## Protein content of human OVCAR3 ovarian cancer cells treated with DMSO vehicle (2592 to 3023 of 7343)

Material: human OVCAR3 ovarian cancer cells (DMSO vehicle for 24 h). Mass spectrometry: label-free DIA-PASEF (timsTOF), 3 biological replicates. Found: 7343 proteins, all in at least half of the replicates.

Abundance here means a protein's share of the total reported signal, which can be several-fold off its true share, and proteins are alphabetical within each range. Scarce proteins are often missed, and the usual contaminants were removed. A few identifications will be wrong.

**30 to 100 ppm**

| gene | protein name |
| --- | --- |
| AARS2 | Alanine--tRNA ligase, mitochondrial |
| AASS | Alpha-aminoadipic semialdehyde synthase, mitochondrial |
| ABRACL | Costars family protein ABRACL |
| ACADS | Short-chain specific acyl-CoA dehydrogenase, mitochondrial |
| ACBD5 | Acyl-CoA-binding domain-containing protein 5 |
| ACP2 | Lysosomal acid phosphatase |
| ADA | Adenosine deaminase |
| ADD3 | Gamma-adducin |
| ADGRG1 | Adhesion G-protein coupled receptor G1 |
| ADGRL2 | Adhesion G protein-coupled receptor L2 |
| ADSS2 | Adenylosuccinate synthetase isozyme 2 |
| AGO2 | Protein argonaute-2 |
| AKAP1 | A-kinase anchor protein 1, mitochondrial |
| ALG10/ALG10B | Dol-P-Glc:Glc(2)Man(9)GlcNAc(2)-PP-Dol alpha-1,2-glucosyltransferase |
| ALKBH5 | RNA demethylase ALKBH5 |
| ANAPC5 | Anaphase-promoting complex subunit 5 |
| ANAPC7 | Anaphase-promoting complex subunit 7 |
| ANXA8/ANXA8L1 | Annexin A8 |
| AP1M2 | AP-1 complex subunit mu-2 |
| AP1S1 | AP-1 complex subunit sigma-1A |
| AP3D1 | AP-3 complex subunit delta-1 |
| APEH | Acylamino-acid-releasing enzyme |
| ARF5 | ADP-ribosylation factor 5 |
| ARFGEF3 | Brefeldin A-inhibited guanine nucleotide-exchange protein 3 |
| ARFIP2 | Arfaptin-2 |
| ARID2 | AT-rich interactive domain-containing protein 2 |
| ARMC10 | Armadillo repeat-containing protein 10 |
| ARPC5 | Actin-related protein 2/3 complex subunit 5 |
| ARRB2 | Beta-arrestin-2 |
| ASF1A | Histone chaperone ASF1A |
| ASXL2 | Putative Polycomb group protein ASXL2 |
| ATG9A | Autophagy-related protein 9A |
| ATP11B | Phospholipid-transporting ATPase IF |
| ATP13A1 | Endoplasmic reticulum transmembrane helix translocase |
| ATP13A3 | Polyamine-transporting ATPase 13A3 |
| ATP9A | Probable phospholipid-transporting ATPase IIA |
| ATXN10 | Ataxin-10 |
| BAIAP2 | BAR/IMD domain-containing adapter protein 2 |
| BEND3 | BEN domain-containing protein 3 |
| BLMH | Bleomycin hydrolase |
| BPNT1 | 3'(2'),5'-bisphosphate nucleotidase 1 |
| BRD3 | Bromodomain-containing protein 3 |
| BRPF1 | Peregrin |
| BSDC1 | BSD domain-containing protein 1 |
| C1orf174 | UPF0688 protein C1orf174 |
| C3 | Complement C3 |
| C9orf78 | Splicing factor C9orf78 |
| CAB39L | Calcium-binding protein 39-like |
| CAPN6 | Calpain-6 |
| CARS1 | Cysteine--tRNA ligase, cytoplasmic |
| CASC3 | Protein CASC3 |
| CBS | Cystathionine beta-synthase |
| CCDC127 | Coiled-coil domain-containing protein 127 |
| CDC20 | Cell division cycle protein 20 homolog |
| CDH1 | Cadherin-1 |
| CENPA | Histone H3-like centromeric protein A |
| CENPF | Centromere protein F |
| CEP63 | Centrosomal protein of 63 kDa |
| CETN2 | Centrin-2 |
| CFL2 | Cofilin-2 |
| CHLSN | Protein cholesin |
| CHMP2A | Charged multivesicular body protein 2a |
| CLN6 | Ceroid-lipofuscinosis neuronal protein 6 |
| CNNM4 | Metal transporter CNNM4 |
| CNOT1 | CCR4-NOT transcription complex subunit 1 |
| CNOT3 | CCR4-NOT transcription complex subunit 3 |
| COA1 | Cytochrome c oxidase assembly factor 1 homolog |
| COL6A3 | Collagen alpha-3(VI) chain |
| COMMD2 | COMM domain-containing protein 2 |
| COPS6 | COP9 signalosome complex subunit 6 |
| COX17 | Cytochrome c oxidase copper chaperone |
| CPSF4 | Cleavage and polyadenylation specificity factor subunit 4 |
| CREB1 | Cyclic AMP-responsive element-binding protein 1 |
| CRKL | Crk-like protein |
| CSNK1E | Casein kinase I isoform epsilon |
| CUL1 | Cullin-1 |
| CUTA | Protein CutA |
| CWC15 | Spliceosome-associated protein CWC15 homolog |
| CXADR | Coxsackievirus and adenovirus receptor |
| DAG1 | Dystroglycan 1 |
| DBNL | Drebrin-like protein |
| DCAF1 | DDB1- and CUL4-associated factor 1 |
| DDAH1 | N(G),N(G)-dimethylarginine dimethylaminohydrolase 1 |
| DDX10 | Probable ATP-dependent RNA helicase DDX10 |
| DDX51 | ATP-dependent RNA helicase DDX51 |
| DEF6 | Differentially expressed in FDCP 6 homolog |
| DHODH | Dihydroorotate dehydrogenase (quinone), mitochondrial |
| DHX16 | Pre-mRNA-splicing factor ATP-dependent RNA helicase DHX16 |
| DHX37 | Probable ATP-dependent RNA helicase DHX37 |
| DIAPH3 | Protein diaphanous homolog 3 |
| DIMT1 | Dimethyladenosine transferase |
| DNAJC2 | DnaJ homolog subfamily C member 2 |
| DNAJC8 | DnaJ homolog subfamily C member 8 |
| DNAJC9 | DnaJ homolog subfamily C member 9 |
| DOCK7 | Dedicator of cytokinesis protein 7 |
| DPY19L3 | Protein C-mannosyl-transferase DPY19L3 |
| DYNC1LI2 | Cytoplasmic dynein 1 light intermediate chain 2 |
| EARS2 | Nondiscriminating glutamyl-tRNA synthetase EARS2, mitochondrial |
| ECSIT | Evolutionarily conserved signaling intermediate in Toll pathway, mitochondrial |
| EEF1E1 | Eukaryotic translation elongation factor 1 epsilon-1 |
| EHD1 | EH domain-containing protein 1 |
| EIF2B4 | Translation initiation factor eIF2B subunit delta |
| EIF3K | Eukaryotic translation initiation factor 3 subunit K |
| ELMOD2 | ELMO domain-containing protein 2 |
| EMC2 | ER membrane protein complex subunit 2 |
| EMC3 | ER membrane protein complex subunit 3 |
| EML3 | Echinoderm microtubule-associated protein-like 3 |
| ENPP4 | Bis(5'-adenosyl)-triphosphatase ENPP4 |
| EPB41L5 | Band 4.1-like protein 5 |
| EPHA1 | Ephrin type-A receptor 1 |
| ERAL1 | GTPase Era, mitochondrial |
| ERAP1 | Endoplasmic reticulum aminopeptidase 1 |
| ERCC2 | General transcription and DNA repair factor IIH helicase subunit XPD |
| ERLEC1 | Endoplasmic reticulum lectin 1 |
| EXOC1 | Exocyst complex component 1 |
| EXOSC2 | Exosome complex component RRP4 |
| EXOSC7 | Exosome complex component RRP42 |
| EXTL2 | Exostosin-like 2 |
| EYA3 | Protein phosphatase EYA3 |
| FABP5 | Fatty acid-binding protein 5 |
| FADS1 | Acyl-CoA (8-3)-desaturase |
| FAHD2A | Oxaloacetate tautomerase FAHD2A, mitochondrial |
| FAM234A | Protein FAM234A |
| FARS2 | Phenylalanine--tRNA ligase, mitochondrial |
| FASTKD5 | FAST kinase domain-containing protein 5, mitochondrial |
| FBXO17 | F-box only protein 17 |
| FIP1L1 | Pre-mRNA 3'-end-processing factor FIP1 |
| FKBP9 | Peptidyl-prolyl cis-trans isomerase FKBP9 |
| FMC1 | Protein FMC1 homolog |
| FNDC3B | Fibronectin type III domain-containing protein 3B |
| FRMD5 | FERM domain-containing protein 5 |
| FTH1 | Ferritin heavy chain |
| FZD2 | Frizzled-2 |
| GATC | Glutamyl-tRNA(Gln) amidotransferase subunit C, mitochondrial |
| GATD1 | Glutamine amidotransferase-like class 1 domain-containing protein 1 |
| GJA1 | Gap junction alpha-1 protein |
| GLIPR2 | Golgi-associated plant pathogenesis-related protein 1 |
| GLUL | Glutamine synthetase |
| GLYR1 | Cytokine-like nuclear factor N-PAC |
| GNL3L | Guanine nucleotide-binding protein-like 3-like protein |
| GPS1 | COP9 signalosome complex subunit 1 |
| GRB2 | Growth factor receptor-bound protein 2 |
| GTF2E2 | Transcription initiation factor IIE subunit beta |
| GTF3C5 | General transcription factor 3C polypeptide 5 |
| HACL1 | 2-hydroxyacyl-CoA lyase 1 |
| HDAC7 | Histone deacetylase 7 |
| HDHD3 | Haloacid dehalogenase-like hydrolase domain-containing protein 3 |
| HEXIM1 | Protein HEXIM1 |
| HIBADH | 3-hydroxyisobutyrate dehydrogenase, mitochondrial |
| HIF1AN | Hypoxia-inducible factor 1-alpha inhibitor |
| HIP1R | Huntingtin-interacting protein 1-related protein |
| HLA-B | HLA class I histocompatibility antigen, B alpha chain |
| HLA-C | HLA class I histocompatibility antigen, C alpha chain |
| HLTF | Helicase-like transcription factor |
| HMGCL | Hydroxymethylglutaryl-CoA lyase, mitochondrial |
| HPCAL1 | Hippocalcin-like protein 1 |
| HSPA4L | Heat shock 70 kDa protein 4L |
| HTATIP2 | Protein HTATIP2 |
| IGFBP2 | Insulin-like growth factor-binding protein 2 |
| IKBIP | Inhibitor of nuclear factor kappa-B kinase-interacting protein |
| IMPA1 | Inositol monophosphatase 1 |
| IMPA2 | Inositol monophosphatase 2 |
| INTS1 | Integrator complex subunit 1 |
| INTS13 | Integrator complex subunit 13 |
| INTS14 | Integrator complex subunit 14 |
| INTS4 | Integrator complex subunit 4 |
| INTS5 | Integrator complex subunit 5 |
| INTS6 | Integrator complex subunit 6 |
| IRF2BPL | Probable E3 ubiquitin-protein ligase IRF2BPL |
| ISOC1 | Isochorismatase domain-containing protein 1 |
| ITGA2 | Integrin alpha-2 |
| ITGB3 | Integrin beta-3 |
| ITGB8 | Integrin beta-8 |
| ITPR2 | Inositol 1,4,5-trisphosphate-gated calcium channel ITPR2 |
| KCT2 | Keratinocyte-associated transmembrane protein 2 |
| KCTD1 | BTB/POZ domain-containing protein KCTD1 |
| KIF20A | Kinesin-like protein KIF20A |
| KIF22 | Kinesin-like protein KIF22 |
| KLC1 | Kinesin light chain 1 |
| LAD1 | Ladinin-1 |
| LANCL1 | Glutathione S-transferase LANCL1 |
| LARP4B | La-related protein 4B |
| LDLR | Low-density lipoprotein receptor |
| LGMN | Legumain |
| LIG3 | DNA ligase 3 |
| LMBR1 | Limb region 1 protein homolog |
| LNPK | Endoplasmic reticulum junction formation protein lunapark |
| LPGAT1 | Acyl-CoA:lysophosphatidylglycerol acyltransferase 1 |
| LPP | Lipoma-preferred partner |
| LRBA | Lipopolysaccharide-responsive and beige-like anchor protein |
| LRRFIP2 | Leucine-rich repeat flightless-interacting protein 2 |
| LSM6 | U6 snRNA-associated Sm-like protein LSm6 |
| MAP3K4 | Mitogen-activated protein kinase kinase kinase 4 |
| MAPK14 | Mitogen-activated protein kinase 14 |
| MARCKSL1 | MARCKS-related protein |
| MBNL2 | Muscleblind-like protein 2 |
| MCTS1 | Malignant T-cell-amplified sequence 1 |
| MED1 | Mediator of RNA polymerase II transcription subunit 1 |
| MED17 | Mediator of RNA polymerase II transcription subunit 17 |
| MED29 | Mediator of RNA polymerase II transcription subunit 29 |
| MED4 | Mediator of RNA polymerase II transcription subunit 4 |
| MED9 | Mediator of RNA polymerase II transcription subunit 9 |
| MGAT1 | Alpha-1,3-mannosyl-glycoprotein 2-beta-N-acetylglucosaminyltransferase |
| MICAL2 | [F-actin]-monooxygenase MICAL2 |
| MIER1 | Mesoderm induction early response protein 1 |
| MINDY3 | Ubiquitin carboxyl-terminal hydrolase MINDY-3 |
| MITD1 | MIT domain-containing protein 1 |
| MKKS | Alternative protein MKKS |
| MKNK1 | MAP kinase-interacting serine/threonine-protein kinase 1 |
| MMAB | Corrinoid adenosyltransferase MMAB |
| MNAT1 | CDK-activating kinase assembly factor MAT1 |
| MORF4L2 | Mortality factor 4-like protein 2 |
| MOSPD2 | Motile sperm domain-containing protein 2 |
| MRPL32 | Large ribosomal subunit protein bL32m |
| MRPL42 | Large ribosomal subunit protein mL42 |
| MRPL49 | Large ribosomal subunit protein mL49 |
| MRPS11 | Small ribosomal subunit protein uS11m |
| MTIF2 | Translation initiation factor IF-2, mitochondrial |
| MTMR12 | Myotubularin-related protein 12 |
| MUL1 | Mitochondrial ubiquitin ligase activator of NFKB 1 |
| MYDGF | Myeloid-derived growth factor |
| MYH14 | Myosin-14 |
| MYL3 | Myosin light chain 3 |
| MYO5B | Unconventional myosin-Vb |
| NAGK | N-acetyl-D-glucosamine kinase |
| NAMPT | Nicotinamide phosphoribosyltransferase |
| NAPG | Gamma-soluble NSF attachment protein |
| NBN | Nibrin |
| NCAPG | Condensin complex subunit 3 |
| NCOR1 | Nuclear receptor corepressor 1 |
| NDC1 | Nucleoporin NDC1 |
| NDRG3 | Protein NDRG3 |
| NDUFB3 | NADH dehydrogenase [ubiquinone] 1 beta subcomplex subunit 3 |
| NEPRO | Nucleolus and neural progenitor protein |
| NFS1 | Cysteine desulfurase |
| NFU1 | NFU1 iron-sulfur cluster scaffold homolog, mitochondrial |
| NIBAN2 | Protein Niban 2 |
| NIT1 | Deaminated glutathione amidase |
| NMNAT1 | Nicotinamide/nicotinic acid mononucleotide adenylyltransferase 1 |
| NNT | NAD(P) transhydrogenase, mitochondrial |
| NOP9 | Nucleolar protein 9 |
| NUDCD2 | NudC domain-containing protein 2 |
| NUFIP2 | FMR1-interacting protein NUFIP2 |
| NUP54 | Nucleoporin p54 |
| NUP88 | Nuclear pore complex protein Nup88 |
| NYAP2 | Neuronal tyrosine-phosphorylated phosphoinositide-3-kinase adapter 2 |
| OCLN | Occludin |
| OGDHL | 2-oxoglutarate dehydrogenase-like, mitochondrial |
| OGT | UDP-N-acetylglucosamine--peptide N-acetylglucosaminyltransferase 110 kDa subunit |
| ORMDL1 | ORM1-like protein 1 |
| OSBPL1A | Oxysterol-binding protein-related protein 1 |
| OSBPL8 | Oxysterol-binding protein-related protein 8 |
| OSBPL9 | Oxysterol-binding protein-related protein 9 |
| P4HA2 | Prolyl 4-hydroxylase subunit alpha-2 |
| PAFAH1B3 | Platelet-activating factor acetylhydrolase IB subunit alpha1 |
| PAK4 | Serine/threonine-protein kinase PAK 4 |
| PALM | Paralemmin-1 |
| PANX1 | Pannexin-1 |
| PARN | Poly(A)-specific ribonuclease PARN |
| PARP2 | Poly [ADP-ribose] polymerase 2 |
| PCCA | Propionyl-CoA carboxylase alpha chain, mitochondrial |
| PCDHGC3 | Protocadherin gamma-C3 |
| PCM1 | Pericentriolar material 1 protein |
| PCMT1 | Protein-L-isoaspartate(D-aspartate) O-methyltransferase |
| PDCD10 | Programmed cell death protein 10 |
| PDXDC1 | Pyridoxal-dependent decarboxylase domain-containing protein 1 |
| PDXK | Pyridoxal kinase |
| PDZD11 | PDZ domain-containing protein 11 |
| PEF1 | Peflin |
| PEX1 | Peroxisomal ATPase PEX1 |
| PEX16 | Peroxisomal membrane protein PEX16 |
| PEX3 | Peroxisomal biogenesis factor 3 |
| PEX6 | Peroxisomal ATPase PEX6 |
| PFN2 | Profilin-2 |
| PGS1 | CDP-diacylglycerol--glycerol-3-phosphate 3-phosphatidyltransferase, mitochondrial |
| PIP4P1 | Type 1 phosphatidylinositol 4,5-bisphosphate 4-phosphatase |
| PITPNB | Phosphatidylinositol transfer protein beta isoform |
| PLEKHG3 | Pleckstrin homology domain-containing family G member 3 |
| PLS3 | Plastin-3 |
| POP4 | Ribonuclease P protein subunit p29 |
| PPFIA1 | Liprin-alpha-1 |
| PPIH | Peptidyl-prolyl cis-trans isomerase H |
| PPP1R15B | Protein phosphatase 1 regulatory subunit 15B |
| PPP4R1 | Serine/threonine-protein phosphatase 4 regulatory subunit 1 |
| PPP4R2 | Serine/threonine-protein phosphatase 4 regulatory subunit 2 |
| PREPL | Prolyl endopeptidase-like |
| PRIM1 | DNA primase small subunit |
| PRKAA1 | 5'-AMP-activated protein kinase catalytic subunit alpha-1 |
| PRKAB1 | 5'-AMP-activated protein kinase subunit beta-1 |
| PRKRA | Interferon-inducible double-stranded RNA-dependent protein kinase activator A |
| PRMT5 | Protein arginine N-methyltransferase 5 |
| PSMD9 | 26S proteasome non-ATPase regulatory subunit 9 |
| PTPRJ | Receptor-type tyrosine-protein phosphatase eta |
| PXDN | Peroxidasin homolog |
| QKI | KH domain-containing RNA-binding protein QKI |
| QSOX1 | Sulfhydryl oxidase 1 |
| QTRT2 | Queuine tRNA-ribosyltransferase accessory subunit 2 |
| RAB17 | Ras-related protein Rab-17 |
| RAB2B | Ras-related protein Rab-2B |
| RAB34 | Ras-related protein Rab-34 |
| RAB5B | Ras-related protein Rab-5B |
| RANBP6 | Ran-binding protein 6 |
| RAVER1 | Ribonucleoprotein PTB-binding 1 |
| RBIS | Ribosomal biogenesis factor |
| RBM15B | Putative RNA-binding protein 15B |
| RECQL | ATP-dependent DNA helicase Q1 |
| RFC5 | Replication factor C subunit 5 |
| RINT1 | RAD50-interacting protein 1 |
| RIOX1 | Ribosomal oxygenase 1 |
| RNF20 | E3 ubiquitin-protein ligase BRE1A |
| RNF40 | E3 ubiquitin-protein ligase BRE1B |
| RNPEP | Aminopeptidase B |
| RPA1 | Replication protein A 70 kDa DNA-binding subunit |
| RPA2 | Replication protein A 32 kDa subunit |
| RPS27L | Ribosomal protein eS27-like |
| RRAS2 | Ras-related protein R-Ras2 |
| RRM1 | Ribonucleoside-diphosphate reductase large subunit |
| RSRC1 | Serine/Arginine-related protein 53 |
| RTN4IP1 | NAD(P)H oxidoreductase RTN4IP1, mitochondrial |
| S100A4 | Protein S100-A4 |
| SCAF8 | SR-related and CTD-associated factor 8 |
| SCO2 | Protein SCO2 homolog, mitochondrial |
| SCPEP1 | Retinoid-inducible serine carboxypeptidase |
| SDR39U1 | Epimerase family protein SDR39U1 |
| SEC11C | Signal peptidase complex catalytic subunit SEC11C |
| SEC23IP | SEC23-interacting protein |
| SEC61B | Protein transport protein Sec61 subunit beta |
| SENP2 | Sentrin-specific protease 2 |
| SENP3 | Sentrin-specific protease 3 |
| SEPTIN9 | Septin-9 |
| SFSWAP | Splicing factor, suppressor of white-apricot homolog |
| SH3BGRL3 | SH3 domain-binding glutamic acid-rich-like protein 3 |
| SHMT1 | Serine hydroxymethyltransferase, cytosolic |
| SIL1 | Nucleotide exchange factor SIL1 |
| SIN3A | Paired amphipathic helix protein Sin3a |
| SLC25A17 | Peroxisomal membrane protein PMP34 |
| SLC25A20 | Mitochondrial carnitine/acylcarnitine carrier protein |
| SLC35A3 | UDP-N-acetylglucosamine transporter |
| SLC38A1 | Sodium-coupled neutral amino acid symporter 1 |
| SLC4A10 | Sodium-driven chloride bicarbonate exchanger |
| SLC4A1AP | Kanadaptin |
| SLC67A1 | Solute carrier family 67 member A1 |
| SMAD5 | Mothers against decapentaplegic homolog 5 |
| SNX2 | Sorting nexin-2 |
| SNX27 | Sorting nexin-27 |
| SNX6 | Sorting nexin-6 |
| SPPL2A | Signal peptide peptidase-like 2A |
| SRBD1 | S1 RNA-binding domain-containing protein 1 |
| SRFBP1 | Serum response factor-binding protein 1 |
| SRM | Spermidine synthase |
| STX10 | Syntaxin-10 |
| STXBP3 | Syntaxin-binding protein 3 |
| SUB1 | Activated RNA polymerase II transcriptional coactivator p15 |
| SUGP1 | SURP and G-patch domain-containing protein 1 |
| SUGP2 | SURP and G-patch domain-containing protein 2 |
| SUMO2 | Small ubiquitin-related modifier 2 |
| SUN1 | SUN domain-containing protein 1 |
| SUN2 | SUN domain-containing protein 2 |
| SUSD2 | Sushi domain-containing protein 2 |
| SYAP1 | Synapse-associated protein 1 |
| SYMPK | Symplekin |
| SYVN1 | E3 ubiquitin-protein ligase synoviolin |
| TASOR | Protein TASOR |
| TATDN1 | Deoxyribonuclease TATDN1 |
| TCEAL1 | Transcription elongation factor A protein-like 1 |
| TEAD1 | Transcriptional enhancer factor TEF-1 |
| TEFM | Transcription elongation factor, mitochondrial |
| TENM3 | Teneurin-3 |
| TEX264 | Testis-expressed protein 264 |
| TFG | Protein TFG |
| TIMM10B | Mitochondrial import inner membrane translocase subunit Tim10 B |
| TIMM23 | Mitochondrial import inner membrane translocase subunit Tim23 |
| TJP2 | Tight junction protein 2 |
| TMA7 | Translation machinery-associated protein 7 |
| TMEM161B | Transmembrane protein 161B |
| TMEM201 | Transmembrane protein 201 |
| TMEM209 | Transmembrane protein 209 |
| TMEM223 | Transmembrane protein 223 |
| TMLHE | Trimethyllysine dioxygenase, mitochondrial |
| TNPO3 | Transportin-3 |
| TNRC6A | Trinucleotide repeat-containing gene 6A protein |
| TNS3 | Tensin-3 |
| TOLLIP | Toll-interacting protein |
| TOMM40L | Mitochondrial import receptor subunit TOM40B |
| TOR1B | Torsin-1B |
| TRIM55 | Tripartite motif-containing protein 55 |
| TRIP13 | Pachytene checkpoint protein 2 homolog |
| TRMT61A | tRNA (adenine(58)-N(1))-methyltransferase catalytic subunit TRMT61A |
| TRNT1 | CCA tRNA nucleotidyltransferase 1, mitochondrial |
| TSN | Translin |
| TSSC4 | U5 small nuclear ribonucleoprotein TSSC4 |
| TTC13 | Tetratricopeptide repeat protein 13 |
| TTF2 | Transcription termination factor 2 |
| TUBB2A | Tubulin beta-2A chain |
| TUBB3 | Tubulin beta-3 chain |
| TUBB8 | Tubulin beta-8 chain |
| TXNDC15 | Thioredoxin domain-containing protein 15 |
| TXNDC17 | Thioredoxin domain-containing protein 17 |
| UBA2 | SUMO-activating enzyme subunit 2 |
| UBA6 | Ubiquitin-like modifier-activating enzyme 6 |
| UBE2H | Ubiquitin-conjugating enzyme E2 H |
| UBE2I | SUMO-conjugating enzyme UBC9 |
| UBE2J2 | Ubiquitin-conjugating enzyme E2 J2 |
| UBE4A | Ubiquitin conjugation factor E4 A |
| UBL4A | Ubiquitin-like protein 4A |
| UBR4 | E3 ubiquitin-protein ligase UBR4 |
| UBR5 | E3 ubiquitin-protein ligase UBR5 |
| UNC93B1 | Protein unc-93 homolog B1 |
| UQCC2 | Ubiquinol-cytochrome c reductase complex assembly factor 2 |
| UQCR11 | Cytochrome b-c1 complex subunit 10 |
| VKORC1L1 | Vitamin K epoxide reductase complex subunit 1-like protein 1 |
| VMA12 | Vacuolar ATPase assembly protein VMA12 |
| VPS13C | Intermembrane lipid transfer protein VPS13C |
| VPS33A | Vacuolar protein sorting-associated protein 33A |
| WDR26 | WD repeat-containing protein 26 |
| WDR48 | WD repeat-containing protein 48 |
| WRAP53 | Telomerase Cajal body protein 1 |
| WWTR1 | WW domain-containing transcription regulator protein 1 |
| XPNPEP1 | Xaa-Pro aminopeptidase 1 |
| XRN1 | 5'-3' exoribonuclease 1 |
| XYLT2 | Xylosyltransferase 2 |
| YIPF6 | Protein YIPF6 |
| ZBTB40 | Zinc finger and BTB domain-containing protein 40 |
| ZC3H7B | Zinc finger CCCH domain-containing protein 7B |
| ZC3HC1 | Zinc finger C3HC-type protein 1 |
| ZDHHC3 | Palmitoyltransferase ZDHHC3 |
| ZMYM4 | Zinc finger MYM-type protein 4 |
| ZMYND11 | Zinc finger MYND domain-containing protein 11 |
| ZNF532 | Zinc finger protein 532 |
| ZNF66 | Zinc finger protein 66 |
| ZNF687 | Zinc finger protein 687 |
| ZW10 | Centromere/kinetochore protein zw10 homolog |